# Cholesterol

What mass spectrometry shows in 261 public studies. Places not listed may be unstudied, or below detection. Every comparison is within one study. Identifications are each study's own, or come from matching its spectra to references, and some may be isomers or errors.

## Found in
* blood plasma (Homo sapiens): 39 studies
* blood serum (Mus musculus): 18 studies
* blood serum (Homo sapiens): 17 studies
* liver (Mus musculus): 12 studies
* blood plasma (Mus musculus): 12 studies
* feces (Homo sapiens): 7 studies
* heart (Mus musculus): 6 studies
* bone marrow-derived macrophages (Mus musculus): 5 studies
* skeletal muscle (Mus musculus): 5 studies
* hippocampus (Mus musculus): 5 studies
* cerebrospinal fluid (Homo sapiens): 4 studies
* blood (Homo sapiens): 4 studies
* brain (Mus musculus): 4 studies
* feces (Mus musculus): 4 studies
* kidney (Mus musculus): 4 studies
* cecal contents (Mus musculus): 4 studies
* cerebral cortex (Mus musculus): 4 studies
* liver (Rattus norvegicus): 4 studies
* blood plasma (Rattus norvegicus): 4 studies
* skeletal muscle (Bos taurus): 3 studies
* liver (Homo sapiens): 3 studies
* lung (Mus musculus): 3 studies
* heart (Rattus norvegicus): 3 studies
* duodenum (Canis lupus familiaris): 2 studies
* ileum (Canis lupus familiaris): 2 studies
* MDA-MB-468 cells (Homo sapiens): 2 studies
* PC-3 cells (Homo sapiens): 2 studies
* red blood cells (Homo sapiens): 2 studies
* HEK293 cells (Homo sapiens): 2 studies
* iPSC-derived microglia (Homo sapiens): 2 studies
* peritoneal macrophages (Mus musculus): 2 studies
* cecum (Mus musculus): 2 studies
* blood (Mus musculus): 2 studies
* basal ganglia (Mus musculus): 2 studies
* cerebellum (Mus musculus): 2 studies
* hypothalamus (Mus musculus): 2 studies
* medulla (Mus musculus): 2 studies
* midbrain (Mus musculus): 2 studies
* olfactory bulb (Mus musculus): 2 studies
* pons (Mus musculus): 2 studies
* thalamus (Mus musculus): 2 studies
* lung airways (Mus musculus): 2 studies
* heart ventricle (Mus musculus): 2 studies
* spleen B cells (Mus musculus): 2 studies
* cortex (Mus musculus): 2 studies
* colon contents (Mus musculus): 2 studies
* hippocampus (Rattus norvegicus): 2 studies
* right ventricle (Rattus norvegicus): 2 studies
* feces (microbial community with Homo sapiens): 2 studies
* eggs (Aedes albopictus): 1 study
* shoot (Arabidopsis thaliana): 1 study
* seedling shoots (Arabidopsis thaliana): 1 study
* inflorescence (Arabidopsis thaliana): 1 study
* leaf (Arabidopsis thaliana): 1 study
* root (Arabidopsis thaliana): 1 study
* blood serum (Bos indicus): 1 study
* uterine flush (Bos taurus): 1 study
* blood plasma (Bos taurus): 1 study
* uterine fluid (Bos taurus): 1 study
* cultured cells (Breviolum minutum): 1 study
* colon (Canis lupus familiaris): 1 study
* rectum (Canis lupus familiaris): 1 study
* biceps femoris muscle (Canis lupus familiaris): 1 study
* long digital extensor muscle (Canis lupus familiaris): 1 study
* MDCK cells (Canis lupus familiaris): 1 study
* whole larvae (Centroptilum triangulifer): 1 study
* skeletal muscle (Danio rerio): 1 study
* feces (Felis catus): 1 study
* pancreas (Homo sapiens): 1 study
* breast (Homo sapiens): 1 study
* subcutaneous adipose tissue (Homo sapiens): 1 study
* visceral adipose tissue (Homo sapiens): 1 study
* adipocytes (Homo sapiens): 1 study
* SKOV3IP1 cells (Homo sapiens): 1 study
* scalp (Homo sapiens): 1 study
* urine (Homo sapiens): 1 study
* bronchoalveolar lavage fluid (Homo sapiens): 1 study
* keratinocytes (Homo sapiens): 1 study
* melanoma cells (Homo sapiens): 1 study
* sputum (Homo sapiens): 1 study
* pancreatic cyst fluid (Homo sapiens): 1 study
* BeWo cells (Homo sapiens): 1 study
* pluripotent stem cells (Homo sapiens): 1 study
* induced neurons (Homo sapiens): 1 study
* muscle (Homo sapiens): 1 study
* K562 cells (Homo sapiens): 1 study
* tongue (Homo sapiens): 1 study
* foreskin (Homo sapiens): 1 study
* breast milk (Homo sapiens): 1 study
* blood serum (Homo sapiens with Plasmodium falciparum): 1 study
* feces (Homo sapiens with microbial community): 1 study
* jejunum lumen (Homo sapiens): 1 study
* xenograft tumor (Homo sapiens with Mus musculus): 1 study
* brain organoids (Homo sapiens): 1 study
* adipose stem cells (Homo sapiens): 1 study
* intestinal lumen (Homo sapiens): 1 study
* stool (Homo sapiens): 1 study
* thyroid (Homo sapiens): 1 study
* hPSC-derived Schwann cells (Homo sapiens): 1 study
* fallopian tube epithelial cells (Homo sapiens): 1 study
* ovarian cancer cells (Homo sapiens): 1 study
* BIN-67 cells (Homo sapiens): 1 study
* A375 cells (Homo sapiens): 1 study
* cerebellum (Homo sapiens): 1 study
* inferior temporal gyrus (Homo sapiens): 1 study
* hippocampus (Homo sapiens): 1 study
* aortic valve (Homo sapiens): 1 study
* MIA PaCa-2 cells (Homo sapiens): 1 study
* HEK293T cells (Homo sapiens): 1 study
* red blood cells (Homo sapiens with Babesia divergens): 1 study
* Hep3B cells (Homo sapiens): 1 study
* A-498 cells (Homo sapiens): 1 study
* UMRC-2 cells (Homo sapiens): 1 study
* UMRC-6 cells (Homo sapiens): 1 study
* A549 cells (Homo sapiens): 1 study
* MCF7 cells (Homo sapiens): 1 study
* U2OS cells (Homo sapiens): 1 study
* HT-1080 cells (Homo sapiens): 1 study
* glioblastoma stem cells (Homo sapiens): 1 study
* microglia (Homo sapiens): 1 study
* MDA-MB-231 cells (Homo sapiens): 1 study
* leaf (Lactuca sativa): 1 study
* brain (Mesocricetus auratus): 1 study
* juvenile (Metacarcinus magister): 1 study
* juvenile whole animal (Metacarcinus magister): 1 study
* blood plasma (Mirounga angustirostris): 1 study
* adrenal gland (Mus musculus): 1 study
* brown adipose tissue (Mus musculus): 1 study
* eye (Mus musculus): 1 study
* small intestine (Mus musculus): 1 study
* testis (Mus musculus): 1 study
* hindbrain (Mus musculus): 1 study
* gastric antrum (Mus musculus): 1 study
* gastric corpus (Mus musculus): 1 study
* gastrocnemius muscle (Mus musculus): 1 study
* NIH-3T3 cells (Mus musculus): 1 study
* glioblastoma neurospheres (Mus musculus): 1 study
* placenta (Mus musculus): 1 study
* heart left ventricle (Mus musculus): 1 study
* cecal contents (Mus musculus with Clostridioides difficile): 1 study
* epididymal adipose tissue (Mus musculus): 1 study
* blood serum (Mus musculus with Pseudomonas aeruginosa): 1 study
* cecum (Mus musculus with Bacteroides thetaiotaomicron): 1 study
* RAW264.7 cells (Mus musculus): 1 study
* small intestine contents (Mus musculus): 1 study
* cecal contents (Mus musculus with Clostridium sporogenes): 1 study
* feces (Mus musculus with Clostridium sporogenes): 1 study
* urine (Mus musculus): 1 study
* cecal contents (Mus musculus with Bacteroides thetaiotaomicron with Clostridium sporogenes with Escherichia coli): 1 study
* cecal contents (Mus musculus with Bacteroides thetaiotaomicron with Clostridium sporogenes with Escherichia coli with Clostridioides difficile): 1 study
* blood plasma (Mus musculus with Plasmodium chabaudi): 1 study
* entorhinal cortex (Mus musculus): 1 study
* primary visual cortex (Mus musculus): 1 study
* cecum (Mus musculus with Escherichia coli): 1 study
* retina (Mus musculus): 1 study
* subcutaneous adipose tissue (Mus musculus): 1 study
* alveolar macrophages (Mus musculus): 1 study
* isocortex (Mus musculus): 1 study
* dorsal vagal complex (Mus musculus): 1 study
* blood serum (Mus musculus with Toxoplasma gondii): 1 study
* cultured kidney cells (Mus musculus): 1 study
* brainstem (Mus musculus): 1 study
* colon mucosa (Mus musculus): 1 study
* inguinal adipose tissue (Mus musculus): 1 study
* perigonadal adipose tissue (Mus musculus): 1 study
* stomach contents (Mus musculus): 1 study
* proximal small intestine contents (Mus musculus): 1 study
* mid small intestine contents (Mus musculus): 1 study
* distal small intestine contents (Mus musculus): 1 study
* bronchoalveolar lavage fluid (Mus musculus): 1 study
* mPDAC1 cells (Mus musculus): 1 study
* pancreatic tumor cancer cells (Mus musculus): 1 study
* pancreatic cancer cells (Mus musculus): 1 study
* MPNST cell lines (Mus musculus): 1 study
* CD4+ T cells (Mus musculus): 1 study
* red blood cells (Mus musculus): 1 study
* portal vein plasma (Mus musculus): 1 study
* microglia (Mus musculus): 1 study
* white adipose tissue (Myotis lucifugus): 1 study
* caryopsis (Oryza sativa): 1 study
* leaf (Oryza sativa): 1 study
* leaf (Panicum maximum): 1 study
* leaf (Populus tremula x Populus tremuloides): 1 study
* brain (Rattus norvegicus): 1 study
* duodenum (Rattus norvegicus): 1 study
* ileum (Rattus norvegicus): 1 study
* amniotic fluid (Rattus norvegicus): 1 study
* blood serum (Rattus norvegicus): 1 study
* H9c2 cells (Rattus norvegicus): 1 study
* esophageal epithelium (Rattus norvegicus): 1 study
* gastrocnemius muscle (Rattus norvegicus): 1 study
* kidney (Rattus norvegicus): 1 study
* lung (Rattus norvegicus): 1 study
* white adipose tissue (Rattus norvegicus): 1 study
* cerebral cortex (Rattus norvegicus): 1 study
* ovary (Solanum lycopersicum): 1 study
* feces (Sus scrofa): 1 study
* feces (Sus scrofa with Escherichia coli): 1 study
* liver (Sus scrofa): 1 study
* cultured cells (Symbiodinium microadriaticum): 1 study
* blood plasma (Tamiasciurus hudsonicus): 1 study
* root (Thesium chinense): 1 study
* haustorium (Thesium chinense): 1 study
* seed (Vigna unguiculata): 1 study
* feces (microbial community with Canis lupus familiaris): 1 study

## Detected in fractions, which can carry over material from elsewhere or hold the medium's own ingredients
* HL-1 cells, culture medium (Mus musculus): 2 studies
* blood plasma, HDL (Homo sapiens): 1 study
* skeletal muscle, mitochondria (Homo sapiens): 1 study
* cardiac fibroblasts, culture medium (Homo sapiens): 1 study
* erythrocyte culture medium, culture medium (Homo sapiens): 1 study
* erythrocyte culture medium, culture medium (Homo sapiens with Babesia divergens): 1 study
* skeletal muscle, extramitochondrial buffer (Mus musculus): 1 study
* skeletal muscle, mitochondrial matrix (Mus musculus): 1 study
* gastric antrum, isolated glands (Mus musculus): 1 study
* gastric corpus, isolated glands (Mus musculus): 1 study
* RAW264.7 cells, dense microsomes (Mus musculus): 1 study
* RAW264.7 cells, mitochondria (Mus musculus): 1 study
* RAW264.7 cells, nucleus (Mus musculus): 1 study
* RAW264.7 cells, plasma membrane (Mus musculus): 1 study
* kidney cortex, mitochondria (Rattus norvegicus): 1 study

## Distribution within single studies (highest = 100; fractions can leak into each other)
* Canis lupus familiaris: ileum 100, duodenum 79, colon 47, rectum 23
* Mus musculus: medulla 100, pons 83, thalamus 73, midbrain 57, down to hippocampus 25

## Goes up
* FACS-sorted alveolar macrophages from bronchoalveolar lavage of adult mice; Tfam knockout vs wild type: 1.7x (n=3)
* tricuspid aortic valve tissue from female patients with fibro-calcific aortic valve disease; fibrotic vs mildly diseased section: 2.2x (n=6)
* tricuspid aortic valve tissue from female patients with fibro-calcific aortic valve disease; calcific vs mildly diseased section: 2.8x (n=6)
* tricuspid aortic valve tissue from male patients with fibro-calcific aortic valve disease; calcific vs mildly diseased section: 2x (n=8)
* bicuspid aortic valve tissue from female patients with fibro-calcific aortic valve disease; calcific vs mildly diseased section: 2.5x (n=4)
* serum of germ-free Swiss Webster mice mono-colonized with Clostridium sporogenes; fldC mutant vs wild-type Clostridium sporogenes colonization: 2.3x (n=5)
* serum of male C57BL/6 STAM-model mice at 7 weeks of age; STZ plus high-fat diet (STAM) vs control at 7 weeks of age: 1.6x (n=5)
* serum of male C57BL/6 STAM-model mice at 10 weeks of age; STZ plus high-fat diet (STAM) vs control at 10 weeks of age: 1.7x (n=5)
* cecal contents of gnotobiotic Swiss Webster mice colonized with B. thetaiotaomicron, C. sporogenes and E. coli; wild-type C. difficile R20291 infection vs uninfected: 2.1x (n=4)
* caecal contents of adult male conventional C57BL/6J mice; restraint stress (collected 45 min later) vs naive: 1.5x (n=7)
* liver of adult male C57BL/6J mice; CSF1-Fc vs saline, both fed: 1.7x (n=4)
* liver of adult male C57BL/6J mice; CSF1-Fc vs saline, both after 24 h fast: 1.8x (n=4)
* thioglycollate-elicited peritoneal macrophages of male mice; high cholesterol/high fat diet vs normal diet, both Ldlr knockout: 2.3x (n=9)
* thioglycollate-elicited peritoneal macrophages of male mice; Ldlr knockout vs wild type, both on high cholesterol/high fat diet: 3.2x (n=9)
* seeds of cowpea (Vigna unguiculata); germinated 24 h (30 °C, 6 h light, 110% water) vs soaked 5 h: 2.6x (n=3)
* shoots of Arabidopsis thaliana accession Bur-0; mild drought vs well watered, both nitrogen sufficient: 1.7x (n=7)
* shoots of Arabidopsis thaliana accession Bur-0; nitrogen deficiency vs nitrogen sufficient, both well watered: 1.9x (n=7)
* extramitochondrial buffer of isolated skeletal muscle mitochondria from C57BL/6J mice; rotenone and malonate added to 9 uM palmitate vs 9 uM palmitate alone, both at 20 min: 1.8x (n=5)
* splenic B cells from mice, purified and stimulated in culture for 24 h with IL-4, IL-5, anti-IgM and anti-CD40; Tfam knockout vs wild type: 1.5x (n=3)

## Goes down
* blood plasma from adult patients undergoing surgery; cirrhosis vs normal liver histology: 1.6x (n=20)
* blood plasma of 26-week-old female mice; alkylglycerol diet vs standard chow, in non-transgenic mice: 1.5x (n=11)
* feces of weaned piglets; day 6 vs day -1 in sham-dosed controls: 3.6x (n=4)
* human RKI1 patient-derived glioblastoma stem cells; CMPD1 (25 µM, 14 days) persister cells vs untreated parent cells: 2.5x (n=3)
* KrasG12D; Trp53-null mouse pancreatic ductal adenocarcinoma cells (mPDAC1) cultured in RPMI-1640; lipid-depleted vs lipid-replete serum, in RPMI: 14x (n=3)
* KrasG12D; Trp53-null mouse pancreatic ductal adenocarcinoma cells (mPDAC1) cultured in TIFM; lipid-depleted vs lipid-replete serum, in TIFM: 2.4x (n=3)
* KrasG12D; Trp53-null mouse pancreatic ductal adenocarcinoma cells (mPDAC1) cultured in TIFM supplemented with 1.149 mM arginine; lipid-depleted vs lipid-replete serum, in TIFM + arginine: 2.2x (n=3)
* seeds of cowpea (Vigna unguiculata); soaked 5 h vs control (unsoaked) seeds: 1.7x (n=3)

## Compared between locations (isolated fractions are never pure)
* Mus musculus; bone marrow-derived macrophages vs resident peritoneal macrophages: 2.9x lower (n=6)
* Mus musculus; gastric corpus vs gastric antrum: 2.3x lower (n=6)